Phosphatidylcholine and phosphatidylethanolamine species in the embryonic day 13.5 mouse cortex (Mboat7 heterozygous)

Lipids were extracted from cerebral cortices of Mboat7 heterozygous mouse embryos at embryonic day 13.5 and analysed by targeted LC-MS/MS with internal standards. MBOAT7 (LPLAT11) is the acyltransferase that enriches phosphatidylinositol in arachidonic acid, and its complete loss causes microcephaly. Heterozygous embryos were used as the littermate controls for knockouts in this work.

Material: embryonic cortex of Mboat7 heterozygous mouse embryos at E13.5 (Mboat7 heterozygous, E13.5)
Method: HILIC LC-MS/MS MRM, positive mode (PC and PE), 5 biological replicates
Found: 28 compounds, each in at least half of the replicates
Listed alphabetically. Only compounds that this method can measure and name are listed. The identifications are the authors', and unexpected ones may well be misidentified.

PC 30:0; PC 32:0; PC 32:1; PC 34:0; PC 34:1; PC 34:2; PC 36:1; PC 36:2; PC 36:3; PC 36:4; PC 38:4; PC 38:5; PC 38:6; PE 34:0; PE 34:1; PE 34:2; PE 36:1.
PE 36:2; PE 36:3; PE 36:4; PE 38:3; PE 38:4; PE 38:5; PE 38:6; PE 40:4; PE 40:5; PE 40:6; PE 40:7.

Only a chosen panel of PC and PE species was monitored, so this is not a complete profile of cortical membrane lipids.